**Drosophila melanogaster ND-MNLL – NADH dehydrogenase [ubiquinone] 1 beta subcomplex subunit 1**

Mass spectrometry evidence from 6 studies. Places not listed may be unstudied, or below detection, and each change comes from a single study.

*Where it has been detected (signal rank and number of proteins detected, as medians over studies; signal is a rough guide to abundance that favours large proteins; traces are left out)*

- head  #1500 of 3800 (1 study)
- larva  #2000 of 5000 (1 study)
- prepupa  #2500 of 6900 (1 study)
- testis  #2300 of 5700 (1 study)

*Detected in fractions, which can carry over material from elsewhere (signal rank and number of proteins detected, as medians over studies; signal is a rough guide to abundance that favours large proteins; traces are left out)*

- Kc167 cells, nucleus  #400 of 3600 (1 study)

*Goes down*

- dissected guts of adult male Drosophila melanogaster; P. entomophila infection (16 h) vs uninfected: 1.7× (n=5)
- dissected guts of adult female Drosophila melanogaster; P. entomophila infection (16 h) vs uninfected: 1.6× (n=5)
- indirect flight muscles of adult Drosophila melanogaster; salm knockdown vs wild type: 4.2× (n=2)

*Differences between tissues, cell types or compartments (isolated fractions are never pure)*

- Drosophila melanogaster; jump muscle vs flight muscle: 7.8× lower (n=2)